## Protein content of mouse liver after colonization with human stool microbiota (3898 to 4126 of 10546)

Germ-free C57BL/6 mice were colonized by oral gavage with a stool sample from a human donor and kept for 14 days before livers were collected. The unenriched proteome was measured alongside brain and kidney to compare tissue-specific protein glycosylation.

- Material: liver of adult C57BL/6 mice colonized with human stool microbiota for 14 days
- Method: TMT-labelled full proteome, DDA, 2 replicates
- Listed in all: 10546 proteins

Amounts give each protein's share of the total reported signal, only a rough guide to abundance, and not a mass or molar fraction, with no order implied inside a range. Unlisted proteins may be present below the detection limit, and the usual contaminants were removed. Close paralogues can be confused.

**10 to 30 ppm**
Gene	Protein name
Acot13	Acyl-coenzyme A thioesterase 13
Actr1b	Beta-centractin
Ahnak2	AHNAK nucleoprotein 2
Ajm1	Apical junction component 1 homolog
Alg11	GDP-Man:Man(3)GlcNAc(2)-PP-Dol alpha-1,2-mannosyltransferase
Anks1a	Ankyrin repeat and SAM domain-containing protein 1A
Anp32b	Acidic leucine-rich nuclear phosphoprotein 32 family member B
Aplp2	Amyloid beta precursor like protein 2
Aqp9	Aquaporin-9
Arhgef26	Rho guanine nucleotide exchange factor (GEF) 26
Arl1	ADP-ribosylation factor-like protein 1
Armh3	Armadillo-like helical domain-containing protein 3
Atp6v1g1	V-type proton ATPase subunit G 1
B4galnt1	Beta-1,4 N-acetylgalactosaminyltransferase 1
Bcas2	Pre-mRNA-splicing factor SPF27
Bicd2	Protein bicaudal D homolog 2
Bltp2	Bridge-like lipid transfer protein family member 2
Bmpr2	Bone morphogenetic protein receptor type-2
Bptf	Bromodomain PHD finger transcription factor
Btaf1	B-TFIID TATA-box-binding protein-associated factor 1
Btbd8	BTB/POZ domain-containing protein 8
Btd	Biotinidase
Cadm1	Cell adhesion molecule 1
Capg	Macrophage-capping protein
Capn7	Calpain-7
Cav1	Caveolin-1
Cbr3	Carbonyl reductase [NADPH] 3
Ccdc127	Coiled-coil domain-containing protein 127
Cdc37l1	Hsp90 co-chaperone Cdc37-like 1
Cdh5	Cadherin-5
Champ1	Chromosome alignment-maintaining phosphoprotein 1
Chil3	Chitinase-like protein 3
Clcn3	H(+)/Cl(-) exchange transporter 3
Cmtm6	CKLF-like MARVEL transmembrane domain-containing protein 6
Cnot10	CCR4-NOT transcription complex subunit 10
Cog8	Conserved oligomeric Golgi complex subunit 8
Commd5	COMM domain-containing protein 5
Coq8b	Atypical kinase COQ8B, mitochondrial
Coro2a	Coronin-2A
Cpsf3	Cleavage and polyadenylation specificity factor subunit 3
Creld2	Protein disulfide isomerase Creld2
Ctsf	Cathepsin F
Cyb5r1	NADH-cytochrome b5 reductase 1
D8Ertd738e	Leydig cell tumor 10 kDa protein homolog
Daglb	Diacylglycerol lipase-beta
Dcun1d1	DCN1-like protein 1
Ddx18	ATP-dependent RNA helicase DDX18
Ddx20	Probable ATP-dependent RNA helicase DDX20
Dennd1a	DENN domain-containing protein 1A
Denr	Density-regulated protein
Dhx16	RNA helicase
Dhx37	DEAH (Asp-Glu-Ala-His) box polypeptide 37
Dhx57	Putative ATP-dependent RNA helicase DHX57
Dpm1	Dolichol-phosphate mannosyltransferase subunit 1
Dtymk	Thymidylate kinase
Dusp23	Dual specificity protein phosphatase 23
Eif2ak2	Interferon-induced, double-stranded RNA-activated protein kinase
Elp4	Elongator complex protein 4
Eny2	Transcription and mRNA export factor ENY2
Epg5	Ectopic P granules protein 5 homolog
Evpl	Envoplakin
Exoc6b	Exocyst complex component 6B
Exosc2	Exosome complex component RRP4
Fam50a	Protein FAM50A
Fam98a	Protein FAM98A
Fbxo41	F-box only protein 41
Fcsk	L-fucose kinase
Fig4	Polyphosphoinositide phosphatase
Fmn2	Formin-2
Folh1	Glutamate carboxypeptidase 2
Ftsj3	pre-rRNA 2'-O-ribose RNA methyltransferase FTSJ3
Galnt2	Polypeptide N-acetylgalactosaminyltransferase 2
Ghitm	Growth hormone-inducible transmembrane protein
Glrx	Glutaredoxin-1
Gnai1	Guanine nucleotide-binding protein G(i) subunit alpha-1
Gnaz	Guanine nucleotide-binding protein G(z) subunit alpha
Gorasp1	Golgi reassembly-stacking protein 1
Gpr37l1	G-protein coupled receptor 37-like 1
Gpsm1	G-protein-signaling modulator 1
Gramd2b	GRAM domain-containing protein 2B
Hexim1	Protein HEXIM1
Hmgcr	3-hydroxy-3-methylglutaryl-coenzyme A reductase
Hnf4a	Hepatocyte nuclear factor 4-alpha
Hnrnph3	Heterogeneous nuclear ribonucleoprotein H3
Hsdl1	Inactive hydroxysteroid dehydrogenase-like protein 1
Ift140	Intraflagellar transport protein 140 homolog
Ighg1	Ig gamma-1 chain C region, membrane-bound form
Inpp5a	Inositol polyphosphate-5-phosphatase A
Irf2bp2	Interferon regulatory factor 2-binding protein 2
Itpa	Inosine triphosphate pyrophosphatase
Kank4	KN motif and ankyrin repeat domain-containing protein 4
Kdm1a	Lysine-specific histone demethylase 1A
Klc2	Kinesin light chain 2
Krr1	KRR1 small subunit processome component homolog
Ksr1	Kinase suppressor of Ras 1
Lancl2	LanC-like protein 2
Lemd3	Inner nuclear membrane protein Man1
Lmbrd2	G-protein coupled receptor-associated protein LMBRD2
Lsm6	U6 snRNA-associated Sm-like protein LSm6
Lyst	Lysosomal-trafficking regulator
Mapk8ip3	C-Jun-amino-terminal kinase-interacting protein 3
Mars2	Methionine--tRNA ligase, mitochondrial
Me2	NAD-dependent malic enzyme, mitochondrial
Mios	GATOR2 complex protein MIOS
Mrpl13	Large ribosomal subunit protein uL13m
Mrpl18	Large ribosomal subunit protein uL18m
Mrpl57	Large ribosomal subunit protein mL63
Mrps14	Small ribosomal subunit protein uS14m
Mrto4	mRNA turnover protein 4 homolog
Msh2	DNA mismatch repair protein Msh2
Mtm1	Myotubularin
Mtmr1	Phosphatidylinositol-3-phosphate phosphatase MTMR1
Mtmr6	Phosphatidylinositol-3,5-bisphosphate 3-phosphatase MTMR6
Mtpap	Poly(A) RNA polymerase, mitochondrial
Mtx3	Metaxin
Myh1	Myosin-1
Myo15a	Unconventional myosin-XV
Nat9	Alpha/beta-tubulin-N-acetyltransferase 9
Ndel1	Nuclear distribution protein nudE-like 1
Ndufb11	NADH dehydrogenase [ubiquinone] 1 beta subcomplex subunit 11, mitochondrial
Ndufb7	NADH dehydrogenase [ubiquinone] 1 beta subcomplex subunit 7
Nexn	Nexilin
Nfu1	NFU1 iron-sulfur cluster scaffold homolog, mitochondrial
Nhsl2	NHS-like protein 2
Niban2	Protein Niban 2
Nmnat1	Nicotinamide/nicotinic acid mononucleotide adenylyltransferase 1
Nmnat3	Nicotinamide/nicotinic acid mononucleotide adenylyltransferase 3
Nmt2	Glycylpeptide N-tetradecanoyltransferase 2
Nrxn2	Neurexin-2
Ntrk3	NT-3 growth factor receptor
Nudcd3	NudC domain-containing protein 3
Nup85	Nuclear pore complex protein Nup85
Nvl	Nuclear valosin-containing protein-like
Osbpl6	Oxysterol-binding protein-related protein 6
Oscp1	Protein OSCP1
Pafah1b3	Platelet-activating factor acetylhydrolase IB subunit alpha1
Papss1	Bifunctional 3'-phosphoadenosine 5'-phosphosulfate synthase 1
Parn	Poly(A)-specific ribonuclease PARN
Pcdh10	Protocadherin 10
Pdcd10	Programmed cell death protein 10
Pde10a	cAMP and cAMP-inhibited cGMP 3',5'-cyclic phosphodiesterase 10A
Pde4b	Phosphodiesterase
Pdpr	Pyruvate dehydrogenase phosphatase regulatory subunit, mitochondrial
Pelo	Protein pelota homolog
Phf5a	PHD finger-like domain-containing protein 5A
Pi4kb	Phosphatidylinositol 4-kinase beta
Pin4	Peptidyl-prolyl cis-trans isomerase NIMA-interacting 4
Pisd	Phosphatidylserine decarboxylase proenzyme, mitochondrial
Pla2g12b	Group XIIB secretory phospholipase A2-like protein
Plin1	Perilipin-1
Plod1	Procollagen-lysine,2-oxoglutarate 5-dioxygenase 1
Plxnd1	Plexin-D1
Pnpla7	Patatin-like phospholipase domain-containing protein 7
Pogz	Pogo transposable element with ZNF domain
Polr2e	DNA-directed RNA polymerases I, II, and III subunit RPABC1
Ppig	Peptidyl-prolyl cis-trans isomerase G
Ppp2ca	Serine/threonine-protein phosphatase 2A catalytic subunit alpha isoform
Ppp6r2	Serine/threonine-protein phosphatase 6 regulatory subunit 2
Prrc2b	Protein PRRC2B
Psmb8	Proteasome subunit beta type-8
Ptcd2	Pentatricopeptide repeat-containing protein 2, mitochondrial
Ptpn13	Tyrosine-protein phosphatase non-receptor type 13
Ptprc	Receptor-type tyrosine-protein phosphatase C
Ptprs	Receptor-type tyrosine-protein phosphatase S
Pus10	tRNA pseudouridine synthase Pus10
Pwp1	Periodic tryptophan protein 1 homolog
Pxdn	Peroxidasin homolog
Pyroxd2	Pyridine nucleotide-disulfide oxidoreductase domain-containing protein 2
R3hdm2	R3H domain-containing protein 2
Rab21	Ras-related protein Rab-21
Rabepk	Rab9 effector protein with kelch motifs
Rabgef1	Rab5 GDP/GTP exchange factor
Rap1b	Ras-related protein Rap-1b
Rbbp5	Retinoblastoma-binding protein 5
Rbks	Ribokinase
Rbm27	RNA-binding protein 27
Rbm28	RNA-binding protein 28
Rbm33	RNA-binding protein 33
Renbp	N-acylglucosamine 2-epimerase
Rer1	Protein RER1
Rims2	Regulating synaptic membrane exocytosis protein 2
Riok3	Serine/threonine-protein kinase RIO3
Rps6ka3	Ribosomal protein S6 kinase alpha-3
Rrs1	Ribosome biogenesis regulatory protein homolog
Rtf1	RNA polymerase-associated protein RTF1 homolog
Rxra	Retinoic acid receptor RXR-alpha
Sash1	SAM and SH3 domain-containing protein 1
Scfd2	Sec1 family domain-containing protein 2
Sdhaf2	Succinate dehydrogenase assembly factor 2, mitochondrial
Sema4d	Semaphorin-4D
Serpinf1	Pigment epithelium-derived factor
Sh3pxd2a	SH3 and PX domain-containing protein 2A
Shc3	SHC-transforming protein 3
Sirt3	NAD-dependent protein deacetylase sirtuin-3
Slc16a7	Monocarboxylate transporter 2
Slc17a6	Vesicular glutamate transporter 2
Slc22a23	Solute carrier family 22 member 23
Slc39a14	Metal cation symporter ZIP14
Slco1a6	Solute carrier organic anion transporter family member 1A6
Smarce1	SWI/SNF-related matrix-associated actin-dependent regulator of chromatin subfamily E member 1
Sncg	Gamma-synuclein
Snrnp40	U5 small nuclear ribonucleoprotein 40 kDa protein
Sptlc2	Serine palmitoyltransferase 2
Srbd1	S1 RNA-binding domain-containing protein 1
Srsf5	Serine/arginine-rich splicing factor 5
Stx17	Syntaxin-17
Stx18	Syntaxin-18
Sugp1	SURP and G-patch domain-containing protein 1
Sult5a1	Sulfotransferase
Taok2	Serine/threonine-protein kinase TAO2
Tbc1d4	TBC1 domain family member 4
Tgtp2	T-cell-specific guanine nucleotide triphosphate-binding protein 2
Thoc1	THO complex subunit 1
Tma7	Translation machinery-associated protein 7
Ttc7a	Tetratricopeptide repeat protein 7A
Tubg1	Tubulin gamma-1 chain
Ube2r2	Ubiquitin-conjugating enzyme E2 R2
Ugt1a5	UDP-glucuronosyltransferase
Ush1c	Harmonin
Usp32	Ubiquitin carboxyl-terminal hydrolase 32
Vamp7	Vesicle-associated membrane protein 7
Vav2	Guanine nucleotide exchange factor VAV2
Vrk3	Serine/threonine-protein kinase VRK3
Vti1b	Vesicle transport through interaction with t-SNAREs homolog 1B
Washc1	WASH complex subunit 1
Zc3h7b	Zinc finger CCCH type-containing 7B
Zhx2	Zinc fingers and homeoboxes protein 2
Znf22	Zinc finger protein 22
Zw10	Centromere/kinetochore protein zw10 homolog